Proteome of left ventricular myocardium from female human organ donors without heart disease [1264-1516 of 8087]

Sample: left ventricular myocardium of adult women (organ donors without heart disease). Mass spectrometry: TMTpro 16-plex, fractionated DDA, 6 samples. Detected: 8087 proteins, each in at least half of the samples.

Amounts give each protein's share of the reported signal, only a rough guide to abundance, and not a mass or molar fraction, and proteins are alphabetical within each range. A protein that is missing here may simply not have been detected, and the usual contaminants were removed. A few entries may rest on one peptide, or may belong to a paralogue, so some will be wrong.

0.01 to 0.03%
Gene,Description
ABCA8,ABC-type organic anion transporter ABCA8
ABCB7,"Iron-sulfur clusters transporter ABCB7, mitochondrial"
ABCD3,ATP-binding cassette sub-family D member 3
ABCF3,ATP-binding cassette sub-family F member 3
ABHD16A,Phosphatidylserine lipase ABHD16A
ACOT11,Acyl-coenzyme A thioesterase 11
ACSL4,Long-chain-fatty-acid--CoA ligase 4
ACTBL2,Beta-actin-like protein 2
ACY1,Aminoacylase-1
ADD1,Alpha-adducin
ADD3,Gamma-adducin
AFDN,Afadin
AHSG,Alpha-2-HS-glycoprotein
AMBP,Protein AMBP
ANXA2,Annexin A2
APCS,Serum amyloid P-component
APOE,Apolipoprotein E
APRT,Adenine phosphoribosyltransferase
ARMT1,Damage-control phosphatase ARMT1
ASMTL,Probable bifunctional dTTP/UTP pyrophosphatase/methyltransferase protein
ATL3,Atlastin-3
ATP5F1D,"ATP synthase F(1) complex subunit delta, mitochondrial"
ATP5MJ,"ATP synthase F(0) complex subunit j, mitochondrial"
BGN,Biglycan
BSG,Basigin
BZW1,eIF5-mimic protein 2
C8orf82,UPF0598 protein C8orf82
C9,Complement component C9
C9orf64,
CACYBP,Calcyclin-binding protein
CARS2,"Probable cysteine--tRNA ligase, mitochondrial"
CAVIN3,Caveolae-associated protein 3
CCDC93,Coiled-coil domain-containing protein 93
CCS,Copper chaperone for superoxide dismutase
CD2AP,CD2-associated protein
CD93,Complement component C1q receptor
CES1,Liver carboxylesterase 1
CHMP1B,Charged multivesicular body protein 1b
CHORDC1,Cysteine and histidine-rich domain-containing protein 1
CHP1,Calcineurin B homologous protein 1
CIAPIN1,Anamorsin
CISD3,"CDGSH iron-sulfur domain-containing protein 3, mitochondrial"
CLIC1,Chloride intracellular channel protein 1
CLIC5,Chloride intracellular channel protein 5
CLTA,Clathrin light chain A
CLTB,Clathrin light chain B
CLYBL,"Citramalyl-CoA lyase, mitochondrial"
CNBP,CCHC-type zinc finger nucleic acid binding protein
CNN3,Calponin-3
COL15A1,Collagen alpha-1(XV) chain
COPS7A,COP9 signalosome complex subunit 7a
CORO1B,Coronin-1B
CPNE1,Copine-1
CRELD1,Protein disulfide isomerase CRELD1
CSPG4,Chondroitin sulfate proteoglycan 4
CUL1,Cullin-1
DAP3,Small ribosomal subunit protein mS29
DCTN4,Dynactin subunit 4
DDAH1,"N(G),N(G)-dimethylarginine dimethylaminohydrolase 1"
DDAH2,Putative hydrolase DDAH2
DENR,Density-regulated protein
DHODH,"Dihydroorotate dehydrogenase (quinone), mitochondrial"
DIABLO,Diablo IAP-binding mitochondrial protein
DNAJA3,"DnaJ homolog subfamily A member 3, mitochondrial"
DNAJB4,DnaJ homolog subfamily B member 4
DPP3,Dipeptidyl peptidase 3
DUSP3,Dual specificity protein phosphatase 3
DYNC1I2,Cytoplasmic dynein 1 intermediate chain 2
EARS2,"Nondiscriminating glutamyl-tRNA synthetase EARS2, mitochondrial"
EFTUD2,116 kDa U5 small nuclear ribonucleoprotein component
EHHADH,Peroxisomal bifunctional enzyme
EIF2A,Eukaryotic translation initiation factor 2A
EIF3D,Eukaryotic translation initiation factor 3 subunit D
EIF3G,Eukaryotic translation initiation factor 3 subunit G
EIF3H,Eukaryotic translation initiation factor 3 subunit H
EIF4A1,Eukaryotic initiation factor 4A-I
EIF4G3,Eukaryotic translation initiation factor 4 gamma 3
ELAVL1,ELAV-like protein 1
ELOB,Elongin-B
EMILIN1,EMILIN-1
ENAH,Protein enabled homolog
EPS15,Epidermal growth factor receptor substrate 15
ERAP1,Endoplasmic reticulum aminopeptidase 1
ERC1,ELKS/Rab6-interacting/CAST family member 1
ERLIN2,Erlin-2
ESYT2,Extended synaptotagmin-2
EXOC8,Exocyst complex component 8
FAM114A2,Protein FAM114A2
FAM98A,Protein FAM98A
FASN,Fatty acid synthase
FBLN1,Fibulin-1
FBLN2,Fibulin-2
FBLN5,Fibulin-5
FLOT2,Flotillin-2
FRY,Protein furry homolog
FXN,"Frataxin, mitochondrial"
G3BP2,Ras GTPase-activating protein-binding protein 2
GAA,Lysosomal alpha-glucosidase
GALM,Galactose mutarotase
GFM2,"Ribosome-releasing factor 2, mitochondrial"
GLRX,Glutaredoxin-1
GLUL,Glutamine synthetase
HHATL,Protein-cysteine N-palmitoyltransferase HHAT-like protein
HLA-A,"HLA class I histocompatibility antigen, A alpha chain"
HOOK3,Protein Hook homolog 3
HPRT1,Hypoxanthine-guanine phosphoribosyltransferase
HSD17B12,Very-long-chain 3-oxoacyl-CoA reductase
HSPA12A,Heat shock 70 kDa protein 12A
HSPB2,Heat shock protein beta-2
HSPB3,Heat shock protein beta-3
IGKV4-1,Immunoglobulin kappa variable 4-1
IPO7,Importin-7
ISYNA1,Inositol-3-phosphate synthase 1
ITGA1,Integrin alpha-1
KHSRP,Far upstream element-binding protein 2
KPNA4,Importin subunit alpha-3
LARP1,La-related protein 1
LCMT1,Leucine carboxyl methyltransferase 1
LMAN2,Vesicular integral-membrane protein VIP36
LZIC,Protein LZIC
MAPK1,Mitogen-activated protein kinase 1
MAPKAPK2,MAP kinase-activated protein kinase 2
ME1,NADP-dependent malic enzyme
MEMO1,Protein MEMO1
MLEC,Malectin
MPI,Mannose-6-phosphate isomerase
MPO,Myeloperoxidase
MPV17,Mitochondrial inner membrane protein Mpv17
MRPL37,Large ribosomal subunit protein mL37
MRPL38,Large ribosomal subunit protein mL38
MRPL39,Large ribosomal subunit protein mL39
MRPL43,Large ribosomal subunit protein mL43
MRPS16,Small ribosomal subunit protein bS16m
MRPS23,Small ribosomal subunit protein mS23
MRPS26,Small ribosomal subunit protein mS26
MRPS35,Small ribosomal subunit protein mS35
MTOR,Serine/threonine-protein kinase mTOR
MTUS2,Microtubule-associated tumor suppressor candidate 2
MTX2,Metaxin-2
MXRA7,Matrix-remodeling-associated protein 7
MYLK,"Myosin light chain kinase, smooth muscle"
NAP1L4,Nucleosome assembly protein 1-like 4
NARS2,Asparaginyl-tRNA synthetase
NAXD,ATP-dependent (S)-NAD(P)H-hydrate dehydratase
NCKAP1,Nck-associated protein 1
NDUFA11,NADH dehydrogenase [ubiquinone] 1 alpha subcomplex subunit 11
NDUFA5,NADH dehydrogenase [ubiquinone] 1 alpha subcomplex subunit 5
NDUFAF1,"Complex I intermediate-associated protein 30, mitochondrial"
NDUFAF2,NADH dehydrogenase [ubiquinone] 1 alpha subcomplex assembly factor 2
NDUFB3,NADH dehydrogenase [ubiquinone] 1 beta subcomplex subunit 3
NIT1,Deaminated glutathione amidase
NT5C3A,Cytosolic 5'-nucleotidase 3A
NUBPL,Iron-sulfur cluster transfer protein NUBPL
NUP93,Nuclear pore complex protein Nup93
OGA,Protein O-GlcNAcase
OMA1,"Metalloendopeptidase OMA1, mitochondrial"
OPA3,Optic atrophy 3 protein
ORM2,Alpha-1-acid glycoprotein 2
OSBP,Oxysterol-binding protein 1
OXSM,"3-oxoacyl-[acyl-carrier-protein] synthase, mitochondrial"
PACS1,Phosphofurin acidic cluster sorting protein 1
PAM16,Mitochondrial import inner membrane translocase subunit TIM16
PDCD5,Programmed cell death protein 5
PDXK,Pyridoxal kinase
PEPD,Xaa-Pro dipeptidase
PFDN5,Prefoldin subunit 5
PGLS,6-phosphogluconolactonase
PHGDH,D-3-phosphoglycerate dehydrogenase
PLEKHA5,Pleckstrin homology domain-containing family A member 5
PLXNB2,Plexin-B2
PML,Protein PML
PPT1,Palmitoyl-protein thioesterase 1
PRKAA2,5'-AMP-activated protein kinase catalytic subunit alpha-2
PRKACA,cAMP-dependent protein kinase catalytic subunit alpha
PROB1,Proline-rich basic protein 1
PSMA2,Proteasome subunit alpha type-2
PSMD14,26S proteasome non-ATPase regulatory subunit 14
PSMD6,26S proteasome non-ATPase regulatory subunit 6
PSMD9,26S proteasome non-ATPase regulatory subunit 9
PSME2,Proteasome activator complex subunit 2
PTPN23,Tyrosine-protein phosphatase non-receptor type 23
PTPRM,Receptor-type tyrosine-protein phosphatase mu
PXN,Paxillin
RAB14,Ras-related protein Rab-14
RAB21,Ras-related protein Rab-21
RAD50,DNA repair protein RAD50
RALY,RNA-binding protein Raly
REXO2,"Oligoribonuclease, mitochondrial"
RNF123,E3 ubiquitin-protein ligase RNF123
RPL11,Large ribosomal subunit protein uL5
RPL23,Large ribosomal subunit protein uL14
RPL23A,Large ribosomal subunit protein uL23
RPL27A,Large ribosomal subunit protein uL15
RPL30,Large ribosomal subunit protein eL30
RPL31,Large ribosomal subunit protein eL31
RPS24,Small ribosomal subunit protein eS24
RPS5,Small ribosomal subunit protein uS7
RRAS2,Ras-related protein R-Ras2
RTCA,RNA 3'-terminal phosphate cyclase
RUVBL2,RuvB-like 2
S100A11,Protein S100-A11
SART3,"Spliceosome associated factor 3, U4/U6 recycling protein"
SCARB2,Lysosome membrane protein 2
SDHD,"Succinate dehydrogenase [ubiquinone] cytochrome b small subunit, mitochondrial"
SDR39U1,Epimerase family protein SDR39U1
SEC23A,Protein transport protein Sec23A
SERPINF1,Pigment epithelium-derived factor
SF3A1,Splicing factor 3A subunit 1
SIRT5,"NAD-dependent protein deacylase sirtuin-5, mitochondrial"
SLC25A1,"Tricarboxylate transport protein, mitochondrial"
SLC30A9,"Proton-coupled zinc antiporter SLC30A9, mitochondrial"
SLC4A1,Band 3 anion transport protein
SMC1A,Structural maintenance of chromosomes protein 1A
SNRNP70,U1 small nuclear ribonucleoprotein 70 kDa
SNRPD2,Small nuclear ribonucleoprotein Sm D2
SNX5,Sorting nexin-5
SPARCL1,SPARC-like protein 1
SRP14,Signal recognition particle 14 kDa protein
STOML2,"Stomatin-like protein 2, mitochondrial"
STUB1,E3 ubiquitin-protein ligase CHIP
STXBP3,Syntaxin-binding protein 3
SYNPO,Synaptopodin
TANC1,Protein TANC1
TECRL,"Trans-2,3-enoyl-CoA reductase-like"
TES,Testin
TFG,Protein TFG
TGFBI,Transforming growth factor-beta-induced protein ig-h3
THBS4,Thrombospondin-4
TIMM10,Mitochondrial import inner membrane translocase subunit Tim10
TIMM13,Mitochondrial import inner membrane translocase subunit Tim13
TIMM21,Mitochondrial import inner membrane translocase subunit Tim21
TKFC,Triokinase/FMN cyclase
TMED10,Transmembrane emp24 domain-containing protein 10
TMEM65,Transmembrane protein 65
TMX3,Protein disulfide-isomerase TMX3
TRIM54,Tripartite motif-containing protein 54
TRIOBP,TRIO and F-actin-binding protein
TRIP10,Cdc42-interacting protein 4
TTC37,
TWF2,Twinfilin-2
TXNRD1,"Thioredoxin reductase 1, cytoplasmic"
UBE2M,NEDD8-conjugating enzyme Ubc12
UBE3A,Ubiquitin-protein ligase E3A
UBXN1,UBX domain-containing protein 1
UQCRH,"Cytochrome b-c1 complex subunit 6, mitochondrial"
USP9X,Ubiquitin carboxyl-terminal hydrolase 9X
VPS36,Vacuolar protein-sorting-associated protein 36
WBP2,WW domain-binding protein 2
WDR37,WD repeat-containing protein 37
WFS1,Wolframin
XPNPEP3,Xaa-Pro aminopeptidase 3
YWHAG,14-3-3 protein gamma
ZYX,Zyxin